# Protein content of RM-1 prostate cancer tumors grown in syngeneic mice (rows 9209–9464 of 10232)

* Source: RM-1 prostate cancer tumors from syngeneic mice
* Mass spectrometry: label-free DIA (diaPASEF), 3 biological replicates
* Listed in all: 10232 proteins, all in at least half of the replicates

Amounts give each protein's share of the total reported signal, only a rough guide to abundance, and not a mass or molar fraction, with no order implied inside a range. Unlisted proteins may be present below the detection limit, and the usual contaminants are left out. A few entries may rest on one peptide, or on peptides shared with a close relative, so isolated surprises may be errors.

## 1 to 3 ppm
* Adamts2
* Adck2
* Akna
* Alyref2
* Ank2
* Ankrd26
* Aox4
* Apbb1
* Apc
* Arhgap24
* Arhgap39
* Arl4c
* Ash1l
* Atg10
* Atp10a
* Atp13a2
* B3galt4
* Bhlhe40
* Bicral
* Bora
* Btla
* C1qtnf5
* Camsap3
* Card10
* Card11
* Cby1
* Cchcr1
* Ccnd2
* Ccnf
* Cd200r1
* Cd80
* Cd86
* Cd99l2
* Cdh1
* Cdh23
* Cenps
* Cenpt
* Ces1f
* Chchd7
* Chd9
* Clmp
* Crlf2
* Cry2
* Cryab
* Csf1
* Cyp11a1
* D2hgdh
* Dbndd2
* Ddb2
* Dennd11
* Dgcr6
* Dph3
* Dtnb
* Dtwd1
* Dusp28
* Dynlt3
* E4f1
* Efcab7
* Eid1
* Elmo3
* Eps8l3
* Erbb3
* Fam117a
* Fam117b
* Fam43a
* Fbxl19
* Fbxw4
* Fcho1
* Fgd1
* Fgd2
* Fgfr4
* Flt4
* Foxc1
* Foxo3
* Gpr149
* Grb7
* Gsta4
* Gstcd
* Gtf3a
* Gucy1b1
* Gypa
* Hebp1
* Hhex
* Hlcs
* Homer1
* Homer2
* Ica1
* Iffo2
* Iglc2
* Il12rb1
* Ipp
* Itih5
* Jag1
* Katnbl1
* Kcnh5
* Kctd13
* Kctd21
* Kctd3
* Kdm8
* Kiaa0753
* Kiaa1328
* Kif26b
* Klhdc10
* Klhl15
* Klhl18
* Klhl40
* Krcc1
* Lin52
* Lrrc4b
* Lrrc75a
* Lurap1l
* Lysmd1
* Mamdc2
* Map2
* Mapt
* Marchf7
* Mat1a
* Mcf2l
* Mgarp
* Mical3
* Milr1
* Mogat2
* Moxd1
* Mpp7
* Mr1
* Ms4a6d
* Msantd4
* Msln
* Mtfmt
* Mus81
* Mutyh
* Mybl2
* Ncoa1
* Ndor1
* Ndufaf8
* Nek3
* Neu3
* Nfia
* Nhsl2
* Nlk
* Nlrc5
* Nphp3
* Nr2f1
* Nrbp2
* Nrros
* Nsun7
* Nt5m
* Ntn4
* Nudt18
* Olfm4
* Ophn1
* Otud1
* Otud3
* P2ry12
* Pdcd1lg2
* Pde5a
* Pde8a
* Pdlim3
* Peli1
* Phf20
* Phkg2
* Phlda2
* Phlpp1
* Piga
* Pik3ip1
* Pilra
* Pkhd1l1
* Plac9
* Podn
* Ppip5k1
* Ppp1r14c
* Prkar1b
* Psrc1
* Pstk
* Ptpn4
* Rab11fip2
* Ranbp6
* Rarres2
* Rbl2
* Rccd1
* Rcsd1
* Rgl3
* Rhoj
* Rimbp3
* Rmnd5b
* Rnf19b
* Robo2
* Rogdi
* Sat2
* Scn8a
* Senp2
* Setdb2
* Sgcb
* Shisa5
* Siglec12
* Skil
* Slamf1
* Slc16a13
* Slc27a3
* Slc2a13
* Slc2a4
* Slc35c2
* Slc39a3
* Slc7a2
* Slc7a7
* Slf2
* Slx4ip
* Smc1b
* Snapc3
* Sntb1
* Spats2l
* Spring1
* Srr
* Stap2
* Stard10
* Stk40
* Styx
* Suv39h2
* Swt1
* Taf1b
* Talpid3
* Tcaf2
* Tet3
* Tifab
* Tlr1
* Tmbim1
* Tmem94
* Tnfrsf14
* Tnrc18
* Tprn
* Tpsb2
* Traf3ip3
* Trim37
* Trim7
* Trim72
* Trmt2b
* Ttn
* Tulp4
* Ufsp1
* Ulk1
* Usp54
* Vps9d1
* Wsb1
* Wsb2
* Xirp1
* Xrcc3
* Yod1
* Zfand2a
* Zfp120
* Zfp646
* Zfyve21
* Znf182
* Znf296
* Znf608
* Znf667
* Znf728